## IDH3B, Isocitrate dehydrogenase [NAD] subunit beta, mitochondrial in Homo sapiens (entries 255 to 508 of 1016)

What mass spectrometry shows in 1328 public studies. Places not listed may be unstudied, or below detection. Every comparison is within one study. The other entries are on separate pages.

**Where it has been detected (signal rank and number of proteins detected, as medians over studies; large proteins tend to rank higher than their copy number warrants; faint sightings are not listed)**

* LNCaP cells; #1100 of 5000 (8 studies, middle half 780 to 1400)
* bronchial epithelial cells; #1100 of 4600 (2 studies, 960 to 1200)
* U2OS cells; #1100 of 4800 (20 studies, middle half 900 to 1700)
* bronchial epithelial cells (Homo sapiens with Severe acute respiratory syndrome coronavirus 2); #1200 of 5400 (1 study)
* prostate cancer organoids; #1400 of 7100 (1 study)
* iPSC-derived cardiac cells; #1300 of 6800 (1 study)
* high-grade glioma; #1100 of 4600 (1 study)
* SW48 cells; #940 of 3400 (1 study)
* SW480 and SW620 cells; #980 of 3700 (1 study)
* skin organoid epidermis; #1400 of 7100 (1 study)
* LPS141 cells; #1300 of 6600 (1 study)
* A375 cells; #1300 of 5900 (14 studies, middle half 940 to 1500)
* adrenal gland; #1300 of 6300 (3 studies, 190 to 1800)
* fibroblasts (Homo sapiens with human cytomegalovirus); #1300 of 6600 (1 study)
* BT-474 cells; #1300 of 5800 (4 studies, 670 to 2000)
* SKM-1 cells; #1300 of 6000 (1 study)
* PSN1 cells; #1600 of 8900 (1 study)
* BE(2)-C cells; #1200 of 5400 (2 studies, 1100 to 1400)
* HMC3 cells; #1500 of 8100 (2 studies)
* vertebra bone marrow; #1200 of 5400 (1 study)
* type 1 skeletal muscle fibers; #720 of 1900 (1 study)
* Panc-1 cells; #1300 of 5900 (7 studies, 410 to 1900)
* RPMI-8226 cells; #1300 of 6200 (2 studies)
* Huh7 cells (Homo sapiens with Severe acute respiratory syndrome coronavirus 2); #1300 of 5900 (2 studies, 1100 to 1400)
* urothelial tumor cells; #1000 of 3700 (1 study)
* monocytes (Homo sapiens with Zika virus); #890 of 2800 (1 study)
* BJ fibroblasts; #830 of 2500 (1 study)
* HFF-1 cells (Homo sapiens with Human betaherpesvirus 5); #1200 of 5100 (1 study)
* A431 cells; #1500 of 7900 (3 studies, 760 to 2100)
* MCF7-TR cells; #940 of 3100 (1 study)
* naive pluripotent stem cells; #1100 of 4300 (1 study)
* A431/CCKBR cells; #1000 of 3500 (1 study)
* induced neurons; #1500 of 7600 (3 studies, 1400 to 1900)
* OCI-AML3 cells; #1100 of 4300 (3 studies, 820 to 1900)
* intestinal organoid monolayers (Homo sapiens with microbial community); #1300 of 6300 (1 study)
* PC-3 cells; #1300 of 5800 (10 studies, middle half 1100 to 1400)
* leukemic stem/progenitor cells; #1500 of 7800 (1 study)
* U-87 MG cells; #1200 of 5200 (4 studies, 770 to 1800)
* MEG-01 cells; #1400 of 7300 (2 studies, 1400 to 1500)
* skin mast cells; #920 of 2900 (1 study)
* skeletal muscle; #780 of 2100 (17 studies, middle half 700 to 1000)
* OVCAR-3 cells; #1600 of 8700 (2 studies, 730 to 2400)
* SNU-C5 cells; #1500 of 8000 (1 study)
* memory T cells; #1300 of 5500 (1 study)
* adipocytes; #1000 of 3700 (2 studies, 890 to 1200)
* type 2 skeletal muscle fibers; #740 of 1900 (1 study)
* D283 Med cells; #1700 of 9600 (1 study)
* pancreas; #1200 of 4500 (5 studies, 1000 to 2500)
* nasal epithelium ALI culture (Homo sapiens with Severe acute respiratory syndrome coronavirus 2); #1100 of 4300 (1 study)
* HL-60 cells; #1300 of 5700 (3 studies, 810 to 2400)
* CD34+ hematopoietic stem/progenitor cells; #1400 of 7000 (1 study)
* nasal epithelium ALI culture; #1100 of 4300 (1 study)
* colon mucosa; #1100 of 3700 (4 studies, 860 to 1200)
* HFFF-TERT fibroblasts (Homo sapiens with Human betaherpesvirus 5); #1400 of 7000 (2 studies, 1400 to 1500)
* thoracic aorta; #1400 of 6800 (1 study)
* MDA-MB-468 cells; #1300 of 5600 (5 studies, 940 to 1600)
* colon; #1100 of 4400 (7 studies, 400 to 1600)
* skin tumor; #1400 of 6500 (1 study)
* DLD-1 cells; #1100 of 4200 (8 studies, middle half 920 to 1300)
* H1299 cells; #1500 of 7300 (3 studies, 950 to 2200)
* limbal epithelial stem cells; #1100 of 4100 (1 study)
* osteoblasts; #1500 of 7100 (1 study)
* SiHa cells (Homo sapiens with Human papillomavirus type 16); #1100 of 3900 (1 study)
* THP-1 macrophages; #1200 of 4800 (8 studies, middle half 1100 to 1400)
* SKOV3-IP1 cells; #1400 of 6300 (1 study)
* RD cells; #1500 of 7700 (2 studies, 830 to 2200)
* Ishikawa cells; #1300 of 5400 (2 studies, 1100 to 1400)
* H1944 cells; #900 of 2700 (1 study)
* CD4+ T cells; #1300 of 5200 (4 studies, 1100 to 2000)
* myospheres; #870 of 2500 (1 study)
* H1792 cells; #950 of 2900 (1 study)
* HepaRG cells; #830 of 2200 (3 studies, 460 to 940)
* CCRF-CEM cells; #1100 of 3600 (1 study)
* H460 cells; #1200 of 4800 (2 studies, 720 to 1700)
* HFFF2 cells (Homo sapiens with Human betaherpesvirus 5); #1500 of 6800 (1 study)
* HEL92.1.7 cells; #1400 of 5800 (1 study)
* CuFi-5 cells; #1100 of 3700 (1 study)
* SK-N-BE(2) cells (Homo sapiens with Human alphaherpesvirus 3); #1300 of 5600 (1 study)
* C3A cells; #1000 of 3400 (1 study)
* Capan-2 cells; #1300 of 4900 (1 study)
* epidermal keratinocytes; #1000 of 3400 (2 studies, 880 to 1200)
* UT-7 cells; #1400 of 5900 (1 study)
* Kasumi-1 cells; #1300 of 5200 (2 studies, 980 to 1600)
* HBEC3-KT cells; #1200 of 4600 (1 study)
* ovarian tumor; #1600 of 7300 (3 studies, 1500 to 1700)
* HLE-B3 cells; #1200 of 4600 (1 study)
* SK-N-SH cells; #1000 of 3300 (1 study)
* SQ20B cells; #1000 of 3200 (1 study)
* UPMD2 cells; #1000 of 3200 (1 study)
* KBM-7 cells; #1600 of 7500 (1 study)
* QBI-293 cells; #1500 of 7000 (1 study)
* mobilized peripheral blood CD34+ cells; #1700 of 8300 (1 study)
* SCC61 cells; #1100 of 3300 (1 study)
* nasal mucosa; #1200 of 4000 (1 study)
* mature monocyte-derived dendritic cells (Homo sapiens with human herpesvirus 1); #1100 of 3800 (1 study)
* GSC456 glioblastoma stem cells; #1500 of 7000 (1 study)
* WM-266-4 cells; #920 of 2500 (1 study)
* OMM2.5 cells; #1100 of 3400 (1 study)
* H4 neuroglioma cells; #1100 of 3500 (1 study)
* HCT-15 cells; #1400 of 5400 (1 study)
* TEX cells; #1500 of 6800 (1 study)
* pericytes; #1500 of 6500 (1 study)
* OKF6/TERT1 cells; #1200 of 4100 (1 study)
* Caco-2 cells (Homo sapiens with Severe acute respiratory syndrome coronavirus 2); #1300 of 5100 (4 studies, 1100 to 1900)
* regulatory T cells; #1000 of 3100 (1 study)
* naive T cells; #1400 of 5400 (1 study)
* PL-21 cells; #1400 of 5700 (1 study)
* THP-1 cells; #1300 of 5000 (16 studies, middle half 1000 to 1500)
* cancer-associated fibroblasts; #1500 of 6700 (2 studies, 1400 to 1700)
* peripheral blood AML blasts; #1400 of 5500 (1 study)
* JSQ-3 cells; #1100 of 3300 (1 study)
* A549 cells (Homo sapiens with Influenza B virus); #1400 of 5300 (1 study)
* glioblastoma; #1100 of 3600 (7 studies, 580 to 4000)
* KM12L4a cells; #1400 of 5600 (1 study)
* SCaBER cells; #1400 of 5400 (1 study)
* rectal cancer; #1200 of 4000 (1 study)
* RERF-LC-KJ cells; #1100 of 3300 (1 study)
* MM6 cells; #1500 of 5900 (1 study)
* liver sinusoidal endothelial cells; #1600 of 6800 (1 study)
* luminal progenitor cells; #1400 of 5800 (1 study)
* Caco-2 cells; #1300 of 4900 (6 studies, 1100 to 3400)
* monocyte-derived mature dendritic cells (Homo sapiens with Human alphaherpesvirus 2); #1200 of 3900 (1 study)
* KARPAS-45 cells; #1100 of 3400 (1 study)
* NCI-H2030 cells; #1400 of 5600 (2 studies, 1300 to 1600)
* HSC-6 cells; #1100 of 3200 (1 study)
* OCI-AML5 cells; #1500 of 5900 (1 study)
* Mono-Mac-6 cells; #1500 of 6000 (1 study)
* T cells; #1300 of 4200 (6 studies, 490 to 1700)
* K029A cells; #1600 of 6600 (1 study)
* SK-N-SH cells (Homo sapiens with Japanese encephalitis virus); #1100 of 3200 (1 study)
* keratinocytes; #1200 of 4100 (6 studies, 1000 to 1600)
* HCCLM3 cells; #1500 of 5800 (1 study)
* OVCAR-8 cells; #1500 of 6000 (3 studies, 1400 to 2600)
* Hs 578T cells; #1500 of 5600 (2 studies, 900 to 2000)
* ME-1 cells; #1500 of 5800 (1 study)
* pancreatic tumor; #1700 of 7600 (3 studies, 1700 to 2300)
* SaOS-2 cells; #1600 of 7000 (1 study)
* 1411H cells; #900 of 2100 (1 study)
* dermal microvascular endothelial cells; #1600 of 6700 (2 studies, 1300 to 1900)
* MCF7 cells; #1400 of 4600 (30 studies, middle half 1200 to 1700)
* SCC13 cells; #1300 of 4400 (1 study)
* SK-N-BE(2) cells; #1600 of 6600 (2 studies, 1200 to 2000)
* SK-N-SH cells (Homo sapiens with West Nile virus); #1100 of 3200 (1 study)
* SUP-T1 cells; #1000 of 2700 (2 studies, 900 to 1200)
* iris; #1000 of 2800 (1 study)
* olfactory mucosa; #1100 of 3300 (1 study)
* iPSC-derived midbrain dopaminergic neurons; #1600 of 6800 (2 studies, 1600 to 1700)
* SK-N-SH cells (Homo sapiens with Severe acute respiratory syndrome coronavirus 2); #1400 of 4600 (1 study)
* HPB-ALL cells; #1100 of 3200 (1 study)
* T24 cells; #1500 of 5700 (3 studies, 730 to 1600)
* SNU-423 cells; #1600 of 6600 (1 study)
* conventional CD4+ T cells; #1100 of 3000 (1 study)
* MCF7 and T47D cells; #1700 of 7400 (1 study)
* EA.hy926 cells; #1800 of 7900 (2 studies, 1600 to 2000)
* chronic lymphocytic leukemia cells; #1300 of 3800 (3 studies, 930 to 1300)
* pancreatic islets; #1400 of 4700 (3 studies, 1300 to 2300)
* CD3+ T cells; #1100 of 3100 (1 study)
* HPAC cells; #1600 of 6100 (1 study)
* urothelial tumoroids; #1300 of 3800 (1 study)
* hepatic stellate cells; #1600 of 6400 (1 study)
* MOLT-4 cells; #1500 of 5600 (2 studies, 1400 to 1600)
* MIA PaCa-2 cells; #1500 of 5600 (10 studies, middle half 1400 to 1600)
* Ewing sarcoma xenograft tumors (Homo sapiens with Mus musculus); #1500 of 5600 (1 study)
* CaOV3 cells; #1400 of 5000 (1 study)
* placental villi (Homo sapiens with Zika virus); #1200 of 3200 (1 study)
* N/TERT keratinocytes; #1400 of 4700 (1 study)
* K562 cells; #1600 of 5900 (23 studies, middle half 1300 to 2000)
* LGG275 astrocytoma cells; #1500 of 5300 (1 study)
* placental villi; #1200 of 3200 (1 study)
* EOL-1 cells; #1600 of 5900 (1 study)
* peripheral blood mononuclear cells; #1600 of 5900 (5 studies, 800 to 1900)
* Huh7 xenograft tumor (Homo sapiens with Mus musculus); #1400 of 4400 (1 study)
* mammary epithelial and breast cancer cell lines; #1400 of 4300 (1 study)
* Huh1 cells; #1600 of 5900 (2 studies, 1400 to 1800)
* MKN cells; #980 of 2200 (1 study)
* SIG-M5 cells; #1600 of 5800 (1 study)
* HUVEC-CS cells; #1600 of 5900 (1 study)
* iPSC-derived myoblasts; #1600 of 5700 (1 study)
* placenta barrier model; #1800 of 7000 (1 study)
* MM.1S cells; #1600 of 5600 (8 studies, middle half 1300 to 1600)
* monocyte-derived mature dendritic cells (Homo sapiens with Human alphaherpesvirus 1); #1300 of 3900 (1 study)
* Flp-In 293 cells; #1800 of 7700 (1 study)
* monocyte-derived macrophages; #1300 of 3900 (10 studies, middle half 910 to 1500)
* Expi293F cells; #1200 of 3400 (1 study)
* NCI-H838 cells; #1200 of 3100 (1 study)
* cerebral organoids; #1700 of 6500 (6 studies, 1200 to 3700)
* transplanted colon organoids; #1500 of 4700 (1 study)
* articular chondrocytes; #1800 of 7200 (1 study)
* SW1990 cells; #1800 of 7000 (1 study)
* NCI-H1650 cells; #1200 of 3300 (1 study)
* neurons; #1600 of 5800 (1 study)
* iPSC-derived endothelial cells; #1800 of 6700 (1 study)
* choroid plexus organoids; #1700 of 6300 (1 study)
* NCI-H1568 cells; #1800 of 7200 (1 study)
* CD8+ CAR-T cells; #1700 of 6400 (1 study)
* intestinal epithelial cell monolayers; #1600 of 5500 (1 study)
* RPE1 cells; #1300 of 3800 (4 studies, 840 to 1900)
* MO3.13 cells; #1200 of 3200 (1 study)
* cortical organoids; #1500 of 4900 (4 studies, 1400 to 2800)
* WPMY-1 cells; #1200 of 3100 (1 study)
* Burkitt lymphoma tumor; #1500 of 4900 (1 study)
* CD8+ T cell clones; #1200 of 2800 (1 study)
* lung; #1600 of 5300 (6 studies, 1300 to 2000)
* KG-1a cells; #1700 of 6000 (1 study)
* peripheral blood leukocytes; #1400 of 4100 (1 study)
* hTERT-BJ-5ta fibroblasts; #1100 of 2300 (1 study)
* HFFF-TERT fibroblasts; #1800 of 6900 (2 studies, 1200 to 2400)
* RS4;11 cells; #1700 of 5800 (1 study)
* medulloblastoma; #1900 of 7700 (2 studies, 1200 to 2600)
* CHLA-266 cells; #1200 of 2700 (1 study)
* Patu-T cells; #1200 of 2800 (1 study)
* MOLT-16 cells; #1300 of 3400 (1 study)
* microglia; #1900 of 7200 (1 study)
* SEM cells; #2000 of 8100 (1 study)
* bone marrow mesenchymal stem cells; #1600 of 5500 (2 studies, 1400 to 1800)
* dermal lymphatic endothelial cells; #1500 of 4600 (1 study)
* kidney; #1200 of 3100 (8 studies, middle half 1100 to 1500)
* embryonic stem cells; #1900 of 7100 (6 studies, 1600 to 3100)
* HT-29 cells; #1900 of 7100 (6 studies, 1000 to 2200)
* HPNE cells; #1600 of 4900 (1 study)
* C1R cells; #1100 of 2200 (1 study)
* NB1 cells; #2000 of 8300 (2 studies, 1600 to 2500)
* HFFF-TERT fibroblasts (Homo sapiens with Vaccinia virus); #1900 of 6900 (2 studies, 1200 to 2600)
* liver metastasis; #1900 of 7000 (1 study)
* lung microvascular endothelial cells; #1500 of 4600 (1 study)
* differentiated neural progenitor cells; #1700 of 5900 (1 study)
* MV4-11 cells; #1800 of 6300 (6 studies, 1100 to 2600)
* Ewing sarcoma cells; #1900 of 7300 (1 study)
* fibroblasts (Homo sapiens with Murine respirovirus); #1900 of 7300 (1 study)
* PANC-1 and stellate cell co-culture; #1100 of 2200 (1 study)
* NUGC-4 cells; #1100 of 2300 (1 study)
* iPSC-derived retinal pigment epithelium; #2000 of 7600 (1 study)
* PEER cells; #1300 of 3400 (1 study)
* MFM223 and MDA-MB-231 cells; #1900 of 6900 (1 study)
* SET-2 cells; #1700 of 5900 (1 study)
* WaGa cells (Homo sapiens with Merkel cell polyomavirus); #1500 of 4200 (1 study)
* bone marrow mesenchymal stromal cells; #1600 of 4800 (2 studies, 1300 to 1900)
* bone marrow leukemic blasts; #1100 of 2200 (1 study)
* AC16 cells; #1800 of 6500 (2 studies, 1500 to 2200)
* pericytes (Homo sapiens with Severe acute respiratory syndrome coronavirus 2); #1800 of 6500 (1 study)
* SK-OV-3 cells; #1600 of 4800 (3 studies, 970 to 2200)
* SeAx cells; #1400 of 3500 (1 study)
* SK-HEP-1 cells; #1400 of 3600 (1 study)
* amniotic fluid cells; #1200 of 2700 (1 study)
* colon cancer cells; #1800 of 6100 (1 study)
* differentiated neurons; #1300 of 3200 (1 study)
* Flp-In T-REx 293 cells; #2100 of 8300 (1 study)
* HUVEC; #1900 of 6500 (5 studies, 1600 to 3200)
* thymus; #1300 of 3100 (1 study)
* PeTa cells; #1400 of 3700 (1 study)
* meninges; #1200 of 2800 (2 studies, 600 to 1800)
* temporal artery; #1500 of 4200 (1 study)
* telencephalic organoids; #1800 of 5900 (1 study)
* mesenchymal stem cells; #1600 of 4800 (4 studies, 1100 to 2300)